Colonic luminal lipid metabolites in C57BL/6 mice after 24 h oral amoxicillin

Colon contents were sampled from C57BL/6 mice given amoxicillin or vehicle in drinking water for 24 hours. Amoxicillin is a penicillin-class antibiotic that depletes many resident gut bacteria and allows Proteobacteria to expand. This analysis mainly captures lipids, acylcarnitines and related compounds.

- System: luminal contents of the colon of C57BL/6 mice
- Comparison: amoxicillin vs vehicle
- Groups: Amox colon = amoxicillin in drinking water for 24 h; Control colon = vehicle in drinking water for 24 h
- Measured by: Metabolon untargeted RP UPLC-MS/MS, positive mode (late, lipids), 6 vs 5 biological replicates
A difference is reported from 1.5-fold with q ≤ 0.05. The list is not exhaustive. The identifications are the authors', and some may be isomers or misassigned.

Of 219 compounds compared, 23 were higher and 17 lower in “Amox colon” than in “Control colon”.

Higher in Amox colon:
name,fold_change,consistent_replicates,q
CAR 10:1,32x,6/6,9e-06
CAR 14:1 (tentative),15x,6/6,2e-05
CAR 18:1;DC (tentative),13x,6/6,0.0002
CAR 8:0,12x,6/6,9e-06
CAR 11:1,7.8x,6/6,7e-05
CAR 10:0,6.3x,6/6,0.0005
CAR 12:1,5.7x,6/6,7e-05
Pheophorbide A,4.8x,6/6,0.0002
CAR 18:0;DC (tentative),4.3x,6/6,0.002
CAR 14:0,4.2x,6/6,0.0004
Glycitein,3.8x,6/6,0.04
PS 18:0_18:1,3.3x,6/6,0.002
PE 18:0/20:4,2.8x,6/6,0.0004
PS 18:0_18:2,2.5x,6/6,0.005
CAR 20:4,2.4x,6/6,0.009
PE P-18:0/20:4 (tentative),2.3x,6/6,0.005
CAR 12:0,2.2x,5/6,0.02
PE 18:0/18:2 (tentative),2.2x,6/6,0.002
PE 18:0/22:6 (tentative),2x,6/6,0.005
PC 18:2/20:4 (tentative),1.9x,6/6,0.02
PE 18:0/18:1,1.8x,6/6,0.03
PE 18:1/18:2 (tentative),1.8x,6/6,0.05
CAR 16:0,1.5x,6/6,0.03

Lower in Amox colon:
compound,fold_change,consistent_replicates,q
Lignoceroyl ethanolamide (tentative),3.2x,6/6,0.009
Sphinganine,3.2x,6/6,0.005
Sphingosine,2.9x,6/6,0.009
1-Deoxysphinganine,2.6x,6/6,0.04
FAHFA 18:2/18:0 (tentative),2.2x,6/6,0.04
Palmitoleoyl ethanolamide (tentative),2.2x,6/6,0.002
NAE 22:0 (tentative),2.2x,6/6,0.04
Stearoyl ethanolamide,1.9x,6/6,0.05
gamma-Tocotrienol,1.9x,6/6,0.03
Palmitoyl ethanolamide,1.8x,6/6,0.01
DGDG 16:0/18:2 (tentative),1.8x,6/6,0.03
Sphingadienine,1.8x,6/6,0.03
SM 18:1;O2/14:0 or SM 16:1;O2/16:0 (tentative),1.7x,6/6,0.009
Arachidonoyl ethanolamide,1.7x,6/6,0.05
LPC 24:0,1.7x,6/6,0.03
LPC 24:1 (tentative),1.6x,6/6,0.02
LPC 22:0,1.5x,6/6,0.05

Medium-chain and unsaturated acylcarnitines increase the most. Arachidonate- and stearate-containing phosphatidylethanolamines and phosphatidylserines, which are typical of host membranes, also rise. Free sphingoid bases and several N-acylethanolamines fall, in line with a smaller bacterial community.